# Homo sapiens PLCB4 1-phosphatidylinositol 4,5-bisphosphate phosphodiesterase beta-4

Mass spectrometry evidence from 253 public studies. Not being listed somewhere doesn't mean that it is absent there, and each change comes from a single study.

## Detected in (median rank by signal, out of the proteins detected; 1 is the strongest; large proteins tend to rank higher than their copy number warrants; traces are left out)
  proximal tubular epithelial cells; #120 of 6400 (1 study)
  renal proximal tubular epithelial cells; #180 of 7500 (1 study)
  renal proximal tubular epithelial cells (Homo sapiens with BK polyomavirus); #180 of 7500 (1 study)
  ARPE-19 cells; #250 of 8300 (1 study)
  iris; #150 of 2800 (1 study)
  kidney tubular epithelial cells; #310 of 9200 (1 study)
  K029A cells; #650 of 6600 (1 study)
  A1847 cells; #710 of 4400 (1 study)
  CHME3 cells; #660 of 3800 (1 study)
  MRC-5 cells (Homo sapiens with Simian adenovirus Y25 with Severe acute respiratory syndrome coronavirus 2); #870 of 5900 (1 study)
  osteosarcoma cells; #960 of 7100 (1 study)
  OVCAR-8 cells; #1000 of 6000 (3 studies, 560 to 2500)
  HMC3 cells; #1200 of 8100 (2 studies, 1100 to 1400)
  UPMM2 cells; #770 of 3000 (1 study)
  LNCaP cells; #1200 of 6100 (6 studies, 170 to 3400)
  osteoblasts; #1400 of 7100 (1 study)
  skin tumor; #1400 of 6500 (1 study)
  MRC-5 cells; #1300 of 5900 (1 study)
  RPTEC/TERT1 cells; #990 of 3300 (2 studies, 800 to 1200)
  RCC4 cells; #1400 of 6300 (1 study)
  low-grade serous ovarian cancer cells; #1000 of 3400 (1 study)
  TT cells; #1600 of 8100 (1 study)
  iPSC-derived retinal pigment epithelium; #1600 of 7600 (1 study)
  iPSC-derived neural cells; #1600 of 8300 (1 study)
  LNCaP AI cells; #1500 of 6700 (1 study)
  KCNR cells; #1700 of 8700 (1 study)
  Mast97 cells; #1800 of 8700 (1 study)
  fibroblasts (Homo sapiens with Murine respirovirus); #1600 of 7300 (1 study)
  decidua; #840 of 1900 (1 study)
  HK-2 cells (Homo sapiens with Severe acute respiratory syndrome coronavirus 2); #1300 of 4300 (1 study)
  hCMEC/D3 cells; #1200 of 3200 (1 study)
  EA.hy926 cells; #1900 of 7900 (2 studies, 1700 to 2100)
  NB1 cells; #2000 of 8300 (2 studies, 1000 to 2900)
  pheochromocytoma cells; #1300 of 3600 (1 study)
  VCaP cells; #1800 of 7100 (1 study)
  foreskin fibroblasts; #2100 of 9000 (1 study)
  bone marrow mesenchymal stem cells; #1900 of 7100 (1 study)
  T24 cells; #1700 of 5700 (1 study)
  prostate cancer cells; #1700 of 5500 (2 studies, 430 to 3000)
  gingival fibroblasts (Homo sapiens with Human alphaherpesvirus 1); #1700 of 5200 (1 study)
  Ewing sarcoma cells; #2000 of 7300 (1 study)
  ACHN cells; #1400 of 3400 (1 study)
  451Lu cells; #1600 of 4000 (1 study)
  retinal pigment epithelium; #2100 of 7100 (1 study)
  iPSC-derived cortical neurons; #1700 of 4600 (1 study)
  blood platelets; #1600 of 3700 (2 studies, 1100 to 2100)
  COR-L24 cells; #2400 of 8500 (1 study)
  prefrontal cortex; #2400 of 8500 (1 study)
  fibroblasts; #2200 of 6800 (3 studies, 1600 to 4400)
  giant cell tumor of bone cells; #2200 of 7000 (1 study)
  melanoma cells; #2300 of 7400 (1 study)
  MAST109 cells; #2600 of 8700 (1 study)
  SK-OV-3 cells; #1900 of 4900 (1 study)
  RMG-1 cells; #1400 of 2500 (1 study)
  JHOC-5 cells; #2300 of 6900 (2 studies, 2000 to 2700)
  TIG-3 cells; #2300 of 6700 (1 study)
  platelets; #1700 of 3500 (3 studies, 1600 to 2200)
  dental pulp stem cells; #1900 of 4400 (1 study)
  myoblasts; #1700 of 3400 (1 study)
  ovarian clear cell carcinoma cells; #2300 of 6100 (1 study)
  cerebellum; #1800 of 3700 (5 studies, 1100 to 2100)
  myoblasts (Homo sapiens with Zika virus); #1700 of 3300 (1 study)
  C-28/I2 cells; #1900 of 3800 (1 study)
  SKOV3-IP1 cells; #2400 of 6300 (1 study)
  SNU-423 cells; #2500 of 6600 (1 study)
  UPMM3 cells; #1800 of 3200 (1 study)
  skeletal muscle fibers; #1800 of 3200 (1 study)
  induced neurons; #2600 of 6700 (4 studies, 1800 to 4500)
  iPSC-derived neuronal cells; #2800 of 7600 (1 study)
  pancreatic islets; #2300 of 5200 (2 studies, 2300 to 2400)
  IMR-32 cells; #1800 of 3200 (1 study)
  BE(2)-C cells; #2800 of 7400 (1 study)
  PC-3 cells; #2700 of 6900 (5 studies, 2600 to 4000)
  HFE145 cells; #1600 of 2400 (1 study)
  hTERT RPE-1 cells; #2900 of 7800 (2 studies, 760 to 5000)
  meibomian gland carcinoma cells; #2100 of 3800 (1 study)
  SK-BR-3 cells; #2500 of 5700 (2 studies, 1700 to 3300)
  pancreatic neuroendocrine neoplasm; #2800 of 7000 (1 study)
  GAMG cells; #2800 of 7000 (2 studies, 2300 to 3400)
  dermal fibroblasts; #2600 of 5800 (4 studies, 2000 to 3300)
  T47D cells; #2700 of 5700 (2 studies, 1700 to 3600)
  BT-474 cells; #2700 of 5800 (4 studies, 1400 to 3100)
  prostate cancer organoids; #3000 of 7100 (1 study)
  SaOS-2 cells; #3100 of 7000 (1 study)
  A549 cells (Homo sapiens with Simian adenovirus Y25 with Severe acute respiratory syndrome coronavirus 2); #3000 of 6400 (1 study)
  HFFF-TERT fibroblasts (Homo sapiens with human cytomegalovirus); #2800 of 5800 (1 study)
  SK-N-BE(2) cells; #3100 of 6600 (2 studies, 2700 to 3500)
  KM12 cells; #2800 of 5500 (2 studies, 2700 to 2900)
  ovarian tumor; #3000 of 6400 (1 study)
  SH-SY5Y cells; #3300 of 7500 (10 studies, middle half 2400 to 3800)
  MCF-7 cells; #3300 of 7400 (7 studies, 990 to 5800)
  colon organoids; #2800 of 5400 (2 studies, 2300 to 3300)
  A549 cells (Homo sapiens with Human adenovirus C serotype 5); #2900 of 5600 (1 study)
  paraganglioma; #2300 of 3500 (1 study)
  Purkinje cells; #2300 of 3400 (1 study)
  substantia nigra; #2900 of 5000 (2 studies, 2700 to 3100)
  A549 cells (Homo sapiens with Influenza A virus); #3800 of 8800 (2 studies, 2500 to 5100)
  A-498 cells; #3500 of 7400 (1 study)
  iPSC-derived neurons; #3600 of 7500 (4 studies, 2500 to 3900)
  medulloblastoma; #3600 of 7700 (2 studies, 2900 to 4400)
  KM12L4a cells; #3100 of 5600 (1 study)
  cerebral cortex; #3300 of 6200 (2 studies, 3100 to 3500)
  MCF7 and T47D cells; #3600 of 7400 (1 study)
  nasal mucosa; #2700 of 4000 (1 study)
  SK-N-BE(2) cells (Homo sapiens with Human alphaherpesvirus 3); #3200 of 5600 (1 study)
  SK-MEL-28 cells; #4400 of 11000 (1 study)
  HFFF2 cells; #3500 of 6700 (1 study)
  mesangial cells; #3600 of 6800 (1 study)
  transplanted colon organoids; #2900 of 4700 (1 study)
  RD cells; #3800 of 7700 (2 studies, 3200 to 4400)
  embryonic stem cells; #3600 of 7100 (2 studies, 3400 to 3800)
  mammary epithelial and breast cancer cell lines; #2800 of 4300 (1 study)
  PEO1 cells; #3500 of 6300 (1 study)
  low-grade serous ovarian carcinoma cell lines; #3200 of 5500 (1 study)
  2-cell embryo; #3400 of 6100 (1 study)
  Hs 578T cells; #3400 of 5800 (1 study)
  22Rv1 cells; #3600 of 6300 (2 studies, 3000 to 4100)
  tumor; #3600 of 6200 (1 study)
  cortical organoids; #3200 of 4900 (1 study)
  MDA-MB-468 cells; #4200 of 8200 (2 studies, 2800 to 5500)
  germinal vesicle oocytes; #3600 of 6000 (1 study)
  A549 cells; #4000 of 7300 (15 studies, middle half 3700 to 4700)
  heart left ventricle; #3800 of 6800 (2 studies, 3400 to 4200)
  1321N1 cells; #4800 of 11000 (1 study)
  Hep3B2.1-7 cells; #3800 of 6600 (1 study)
  colorectal cancer organoids; #3800 of 6400 (1 study)
  blastocyst; #3600 of 5800 (1 study)
  SUM159PT cells; #3500 of 5600 (1 study)
  A549 cells (Homo sapiens with Influenza B virus); #3500 of 5300 (1 study)
  KYSE-270 cells; #4300 of 8300 (1 study)
  MDA-MB-231-LM2 cells; #3600 of 5600 (1 study)
  MDA-MB-231 cells; #3900 of 6600 (2 studies, 2700 to 5200)
  HT-1080 cells; #4500 of 8500 (2 studies, 3900 to 5000)
  HEK293 cells; #4300 of 7900 (4 studies, 2400 to 6000)
  medulloblastoma tumor; #4400 of 8300 (1 study)
  thoracic aorta; #4000 of 6800 (1 study)
  LS180 cells; #5200 of 11000 (1 study)
  A549-hACE2 cells (Homo sapiens with Severe acute respiratory syndrome coronavirus 2); #4100 of 6700 (1 study)
  A549-hACE2 cells; #4200 of 6700 (1 study)
  A549-ACE2 cells (Homo sapiens with Severe acute respiratory syndrome coronavirus 2); #4100 of 6300 (1 study)
  mammary xenograft tumor (Homo sapiens with Mus musculus); #4700 of 8100 (1 study)
  A549-ACE2 cells; #4100 of 6300 (1 study)
  myocardium; #4100 of 6000 (1 study)
  cerebral organoids; #4400 of 6800 (3 studies, 3200 to 4500)
  BJ-5ta cells; #4200 of 6400 (1 study)
  bone marrow mesenchymal stromal cells; #4000 of 5800 (1 study)
  iPSC-derived dopaminergic neurons; #5000 of 8800 (1 study)
  peripheral blood mononuclear cells; #4300 of 6300 (1 study)
  colorectal tumor; #5500 of 10000 (1 study)
  colon goblet cells; #4500 of 6800 (1 study)
  PSN1 cells; #5400 of 8900 (1 study)
  HCT116 cells; #5900 of 11000 (1 study)
  HEK293T cells; #5200 of 8300 (2 studies, 4700 to 5800)
  OVCAR-3 cells; #5400 of 8700 (2 studies, 5000 to 5700)
  embryoid bodies; #5700 of 9500 (1 study)
  induced pluripotent stem cells; #5400 of 8800 (4 studies, 4900 to 6100)
  SW480 cells; #5500 of 8800 (2 studies, 5400 to 5600)
  MCF10A cells; #5000 of 7400 (3 studies, 2800 to 5800)
  Merkel cell carcinoma xenograft tumor (Homo sapiens with Mus musculus); #6100 of 11000 (1 study)
  NCI-H660 cells; #5900 of 9500 (1 study)
  SK-MEL-2 cells; #5500 of 8000 (1 study)
  Flp-In T-REx 293 cells; #5700 of 8300 (1 study)
  T-REx-293 cells; #6100 of 8900 (1 study)
  SNU-C5 cells (Homo sapiens with Escherichia coli); #6300 of 9100 (1 study)
  iPSC-derived cardiomyocytes; #7500 of 11000 (1 study)

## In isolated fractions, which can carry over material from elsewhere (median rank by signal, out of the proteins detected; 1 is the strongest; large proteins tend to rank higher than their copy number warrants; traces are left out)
  metastatic melanoma tissue, extracellular vesicles; #71 of 6000 (1 study)
  PC-3 cells, extracellular vesicles; #220 of 1000 (1 study)
  fibroblasts, organelles (Homo sapiens with Murine respirovirus); #910 of 6700 (1 study)
  fibroblasts, organelles; #920 of 6700 (1 study)
  brain microvascular endothelial cells, extracellular vesicles; #460 of 1500 (1 study)
  ARPE-19 cells, early endosomes; #590 of 2600 (1 study)
  HBEC34-KT cells, culture medium; #1100 of 5000 (1 study)
  PC-3 cells, membranes; #1100 of 4600 (1 study)
  RPE1 cells, chromatin; #1200 of 4600 (1 study)
  A549 cells, early endosomes (Homo sapiens with Influenza A virus); #1700 of 7400 (1 study)
  angular gyrus, sarkosyl-insoluble fraction; #1900 of 7500 (1 study)
  fibroblasts, nucleus; #2000 of 6600 (1 study)

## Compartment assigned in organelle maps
  plasma membrane; MRC-5 cells, fibroblasts, HEK293 cells, iNeurons

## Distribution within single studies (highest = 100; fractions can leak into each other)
  kidney cancer cell lines 100, prostate cancer cell lines 91, thyroid cancer cells 49, endometrium cancer cell lines 38, down to biliary tract cancer cell lines 7
  SK-BR-3 cells 100, HCC1569 cells 82, LCC2 cells 78, HCC1187 cells 54, down to HCC70 cells 31
  T47D cells 100, HCC1419 cells 89, HCC38 cells 53, MCF7 cells 51, down to HCC1143 cells 30
  SUM185PE cells 100, MDA-MB-453 cells 83, HCC2157 cells 53, HCC1599 cells 49, down to MDA-MB-231 cells 26
  foreskin fibroblasts 100, embryoid bodies 52, embryonic stem cells 44
  foreskin fibroblasts 100, embryoid bodies 40, embryonic stem cells 38
  ACHN cells 100, Caki-1 cells 12
  SH-4 cells 100, SK-MEL-1 cells 18, G-361 cells 7, RPMI-7951 cells 4, down to SK-MEL-3 cells 1
  TT cells 100, COR-L24 cells 56, KYSE-270 cells 15
  RPE1 cells 100, HCT116 cells 17, HEK293T cells 14, U2OS cells 11
  HLE cells 100, HLF cells 51, PH5CH hepatocytes 14, HuH-6 cells 4, down to Hep3B cells 1
  HLE cells 100, HLF cells 51, PH5CH cells 14, PH5CM-LTb1 cells 9, down to Hep3B cells 1
  GIN31 cells 100, GIN8 cells 21, astrocytes 9
  GIN31 cells membranes 100, GIN8 cells membranes 26
  SK-OV-3 cells 100, JHOC-5 cells 92, NIH:OVCAR-3 cells 19, IGROV1 cells 10, down to CaOV3 cells 9
  fractions of neural stem cells: nucleus 100, whole 27, cytosol 25

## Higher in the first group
  dexamethasone (1 µM, 48 h) vs untreated — human A549 lung adenocarcinoma cells — 6.5× (n=4)
  term vs second trimester gestation — extracellular vesicles isolated from human amniotic fluid — 3.5× (n=6)
  14 days of differentiation (PBS) vs undifferentiated — human neural stem cells differentiated in culture for 14 days vs human neural stem cells in culture — 2.2× (n=3)
  doxycycline-induced EWSR1-FLI1 knockdown vs untreated — human EW-7 Ewing sarcoma cells with doxycycline-inducible EWSR1-FLI1 shRNA — 2.1× (n=3)
  gefitinib-resistant HCC827/GR vs parental HCC827 — human HCC827 lung adenocarcinoma cells — 3.7× (n=3)
  HCMV infection (48 h) vs mock, in wild-type cells — human HFF-1 foreskin fibroblasts — 2.4× (n=4)
  CD44 siRNA knockdown vs control — human Hs578T breast cancer cells — 1.4× (n=3)
  NCGC-6782 (1 µM, 24 h) vs DMSO — human HT-1080 cells — 2.4× (n=4)
  replicative senescent vs proliferative — NP-40-insoluble fraction of human IMR90 lung fibroblasts — 1.8× (n=4)
  replicative senescent vs proliferative, both ATP-supplemented — NP-40-insoluble fraction of human IMR90 lung fibroblasts — 1.9× (n=4)
  replicative senescent vs proliferative — NP-40-soluble fraction of human IMR90 lung fibroblasts — 2× (n=4)
  replicative senescent vs proliferative, both ATP-supplemented — NP-40-soluble fraction of human IMR90 lung fibroblasts — 2.1× (n=4)
  replicative senescent vs proliferative — total lysate of human IMR90 lung fibroblasts — 1.9× (n=4)
  Inflachromene (5 days) vs untreated — proliferative early-passage human IMR90 lung fibroblasts — 2.9× (n=3)
  replicative senescence vs proliferative cells — human IMR90 lung fibroblasts — 2.1× (n=4)
  replicative senescence vs proliferative — human IMR90 lung fibroblasts — 2.3× (n=4)
  replicative senescence vs proliferative, both treated with 8 uM Bortezomib for 4 h — human IMR90 lung fibroblasts — 2.3× (n=4)
  Ngn2-induced neurons (18 days) vs hiPSCs — human hiPSC-derived Ngn2-induced neurons vs human hiPSCs — 5.6× (n=2)
  day 4 vs day 0 of neuronal differentiation — H9 human embryonic stem cells differentiating into induced neurons by NGN2 induction — 1.6× (n=2)
  day 6 vs day 0 of neuronal differentiation — H9 human embryonic stem cells differentiating into induced neurons by NGN2 induction — 2.3× (n=2)
  day 8 vs day 0 of neuronal differentiation — H9 human embryonic stem cells differentiating into induced neurons by NGN2 induction — 1.8× (n=2)
  day 10 vs day 0 of neuronal differentiation — H9 human embryonic stem cells differentiating into induced neurons by NGN2 induction — 2.5× (n=2); this study has 2 more such comparisons
  day 7 of neuronal induction vs undifferentiated iPSCs — human iPSC-derived cells carrying doxycycline-inducible NGN2, cultured feeder-free — 5.7× (n=3)
  day 14 of neuronal induction vs undifferentiated iPSCs — human iPSC-derived cells carrying doxycycline-inducible NGN2, cultured feeder-free — 2.7× (n=3)
  day 60 vs day 5 of maturation, wild type — human iPSC-derived cardiomyocytes — 7.2× (n=3)
  day 3 of neuronal differentiation vs undifferentiated iPSCs — human KOLF2.1J iPSCs differentiated into neurons in culture — 1.7× (n=5)
  day 7 of neuronal differentiation vs undifferentiated iPSCs — human KOLF2.1J iPSCs differentiated into neurons in culture — 3.9× (n=5)
  day 10 of neuronal differentiation vs undifferentiated iPSCs — human KOLF2.1J iPSCs differentiated into neurons in culture — 2.7× (n=5)
  day 14 of neuronal differentiation vs undifferentiated iPSCs — human KOLF2.1J iPSCs differentiated into neurons in culture — 2.4× (n=5); this study has 2 more such comparisons
  day 5 vs day 0 of doxycycline-induced NGN3 differentiation — human NGN3-inducible iPSC-derived neurons (NGN3m line) differentiated in culture — 3.2× (n=3)
  day 5 vs day 3 of doxycycline-induced NGN3 differentiation — human NGN3-inducible iPSC-derived neurons (NGN3m line) differentiated in culture — 3.3× (n=3)
  PUM2 siRNA vs non-targeting siRNA — human KGN granulosa tumor cells — 1.5× (n=3)
  LNCaP prostate cancer cells vs benign RWPE-1 cells, both in MEM — human LNCaP prostate cancer cells vs human RWPE-1 benign prostate epithelial cells — 2.8× (n=3)
  squamous cell carcinoma vs adenocarcinoma — early-stage non-small cell lung cancer tumours — 1.6× (n=32)
  large cell neuroendocrine carcinoma vs adenocarcinoma — early-stage non-small cell lung cancer tumours — 1.6× (n=10)
  TGF-β1 (10 days) vs untreated — human MCF10A cells — 2× (n=2)
  doxycycline-induced EWSR1-FLI1 knockdown vs untreated — human MHH-ES-1 Ewing sarcoma cells with doxycycline-inducible EWSR1-FLI1 shRNA — 1.7× (n=3)
  ALKAL2 with lorlatinib vs ALKAL2 alone, 24 h — human NB1 neuroblastoma cells — 1.7× (n=2)
  PC3 prostate cancer cells vs benign RWPE-1 cells, both in MEM — human PC3 prostate cancer cells vs human RWPE-1 benign prostate epithelial cells — 3.4× (n=3)
  palbociclib 6 days vs 2 days — human RPE1 cells arrested in G1 with palbociclib — 1.3× (n=3)
  palbociclib alone (enlarged) vs palbociclib plus Torin1 for 6 days — human RPE1 cells arrested in G1 with palbociclib — 2.8× (n=3)
  enlarged cells vs contact-inhibited cells, both in palbociclib for 6 days — human RPE1 cells arrested in G1 with palbociclib — 1.4× (n=3)
  differentiated vs undifferentiated, wild type — human SH-SY5Y neuroblastoma cells — 1.6× (n=3)
  TBXT-inhibiting DARPin D4 vs control DARPin E3_5, both with non-targeting sgRNA — human UM-Chor1 chordoma cells expressing Cas9 — 1.9× (n=3)
  TBXT-inhibiting DARPin D4 vs control DARPin E3_5, both with IGFBP3 knockout — human UM-Chor1 chordoma cells expressing Cas9 — 1.8× (n=3)
  aging vs control — human WI-38 fibroblast cells — 2.5×

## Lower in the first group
  long-term zinc treatment vs untreated — human 22Rv1 prostate cancer cells — 1.9× (n=3)
  adrenocortical tumour vs normal adrenal tissue — adrenal gland tissue from children — 1.5× (n=32)
  triple-negative breast tumor vs matched adjacent non-tumor tissue — surgically resected breast tissue from patients with triple-negative breast cancer — 2× (n=9)
  ancestral SARS-CoV-2 (7 days) vs UV-inactivated ancestral virus — human Calu-3 lung adenocarcinoma cells — 1.4× (n=3)
  ancestral SARS-CoV-2 (7 days) vs not infected — human Calu-3 lung adenocarcinoma cells — 1.5× (n=3)
  alpha variant SARS-CoV-2 (7 days) vs not infected — human Calu-3 lung adenocarcinoma cells — 1.8× (n=3)
  differentiated cells vs stem cells — differentiated epithelial cells of human colon organoids grown in vitro vs stem cells of human colon organoids grown in vitro — 2.1× (n=3)
  covalent PIN1 inhibitor CL41 vs DMSO — cultured human cells — 1.5× (n=2)
  covalent PIN1 inhibitor CL71 vs DMSO — cultured human cells — 1.3× (n=2)
  STIL vs FOXJ1-negative epithelium — laser-microdissected epithelial cells from human fallopian tube lesions and high-grade serous carcinoma — 1.9× (n=8)
  auxin-induced UPF1 depletion (18 h) vs DMSO — human HCT116 cells with auxin-inducible degron-tagged UPF1 — 1.7× (n=5)
  AOX expression in COX6B1 knockout vs COX6B1 knockout — human HEK293 cells — 1.6× (n=3)
  Torin2 (24 h) vs DMSO — human HMC3 microglial cells — 1.6× (n=3)
  DMAG-17 (3 days) vs untreated — proliferative early-passage human IMR90 lung fibroblasts — 2.1× (n=3)
  serum starvation (0.01% FBS, 1 day) vs complete medium — proliferative early-passage human IMR90 lung fibroblasts — 1.6× (n=3)
  iPSC 201B7 vs parental dermal fibroblasts — human induced pluripotent stem cells 201B7 vs human dermal fibroblasts HDF1388 in culture — 3.1× (n=3)
  HSV-1 (MOI 1, 5 days) vs mock infection — human iPSC-derived (KOLF2.1J) neurons differentiated for 21 days — 1.6× (n=3)
  day 4 of differentiation vs day 0 iPSCs — human Ff-I01 iPSCs differentiated into hepatocyte-like cells in 2D culture — 2× (n=2)
  day 11 of differentiation vs day 0 iPSCs — human Ff-I01 iPSCs differentiated into hepatocyte-like cells in 2D culture — 1.8× (n=3)
  day 13 of differentiation vs day 0 iPSCs — human Ff-I01 iPSCs differentiated into hepatocyte-like cells in 2D culture — 2.3× (n=3)
  day 21 of differentiation vs day 0 iPSCs — human Ff-I01 iPSCs differentiated into hepatocyte-like cells in 2D culture — 2.7× (n=3)
  chronic BRAF-inhibitor resistant vs parental, both DMSO-treated — human K029A melanoma cells — 4.3× (n=3)
  differentiation day 1 (24 h) vs proliferating myoblasts (day -1) — immortalized human KM155C25 skeletal muscle satellite cells — 1.4× (n=3)
  differentiation day 2 (48 h) vs proliferating myoblasts (day -1) — immortalized human KM155C25 skeletal muscle satellite cells — 2× (n=3)
  differentiation day 3 (72 h) vs proliferating myoblasts (day -1) — immortalized human KM155C25 skeletal muscle satellite cells — 2.4× (n=3)
  differentiation day 4 (96 h) vs proliferating myoblasts (day -1) — immortalized human KM155C25 skeletal muscle satellite cells — 2.6× (n=3)
  apalutamide-resistant vs parental — human LNCaP prostate cancer cells grown as 3D organoids in matrix — quantified only in Parental 3D (n=4)
  10 nM R1881 vs ethanol vehicle — human LNCaP cells grown in charcoal-stripped serum medium — 1.7× (n=3)
  doxycycline-induced expanded PABPN1 (Ala16) vs vehicle — cytosolic fraction of human MB135 myoblasts with inducible PABPN1 Ala16 — 1.9× (n=3)
  doxycycline-induced expanded PABPN1 (Ala16) vs vehicle — soluble nuclear fraction of human MB135 myoblasts with inducible PABPN1 Ala16 — 1.6× (n=3)
  tamoxifen-resistant (TAMR) vs parental, both serum-starved and unstimulated — human MCF7 breast cancer cells — 1.6× (n=3)
  day 10 vs day 1 of differentiation, with IGF1 — primary human myotubes differentiated in culture from skeletal muscle myoblasts in serum-free medium — 2× (n=4)
  ALKAL2 (24 h) vs untreated — human NB1 neuroblastoma cells — 1.5× (n=2)
  high-grade serous carcinoma vs endometrioid carcinoma — freshly frozen ovarian tumour tissue from patients — 9.9× (n=10)
  SW620 vs SW480 cells — human SW620 colorectal adenocarcinoma cells vs human SW480 colorectal adenocarcinoma cells — 1.7× (n=3)
  etoposide-resistant WERI-ETOR vs parental WERI-RB1 — human WERI-RB1 retinoblastoma cells — 2.6× (n=5)

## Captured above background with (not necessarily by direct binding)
  mycBirA*-Rab11a vs mycBirA* alone — streptavidin pull-downs from human A2780 ovarian cancer cells expressing mycBirA* — quantified only in Rab11a (n=4)
  TMEM98-BirA* pull-down vs BirA* alone — streptavidin pull-downs of biotinylated proteins from human ARPE-19 cells stably expressing BirA* fusions — 3.7× (n=3)

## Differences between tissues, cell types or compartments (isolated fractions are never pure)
  late vs early endosomes, infected without amphotericin B — Homo sapiens A549 cells — 2× lower (n=3)
  isolated cerebral vessels vs bulk cortical tissue — cortical brain tissue of healthy adult humans — 2.6× higher (n=4)
  foreskin fibroblasts vs H9 embryonic stem cells — Homo sapiens — 2.2× higher (n=3)
  foreskin fibroblasts vs HS980 embryonic stem cells — Homo sapiens — 2.6× higher (n=3)
  HLE cells vs PH5CH hepatocytes — Homo sapiens — 5.3× higher (n=3)
  nucleus vs whole cell input — human neural stem cells — 3.5× higher (n=4)
  nucleus vs cytosol — human neural stem cells — 4× higher (n=4)
  islets vs exocrine tissue, non-pregnant — Homo sapiens — 5.1× higher (n=6)
  extracellular vesicles vs whole cell lysate — Homo sapiens trophectoderm stem cells — quantified only in EVs (n=6)

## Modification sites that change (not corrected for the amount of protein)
  K1022 ubiquitylation (GlyGly on lysine) (Q15147): atrial fibrillation vs sinus rhythm — left atrial appendage tissue of patients undergoing cardiac valve surgery — 2.6× higher (n=3)
  S890 phosphorylation (Q15147): cisplatin for 24 h vs untreated, V5 control cells — human OVCAR5 ovarian cancer cells — 2.8× higher (n=4)
  S891 phosphorylation (Q15147): DYRK1B-SFB overexpression (doxycycline, 36 h) vs DYRK1B control line — human RPE1 epithelial cells — 1.4× higher (n=2)
  T886 phosphorylation (Q15147): 10% serum (10 min) vs untreated — human ML-1 cells — 15× lower (n=4)
  T886 phosphorylation (Q15147): cisplatin for 24 h vs untreated, V5 control cells — human OVCAR5 ovarian cancer cells — 3× higher (n=4)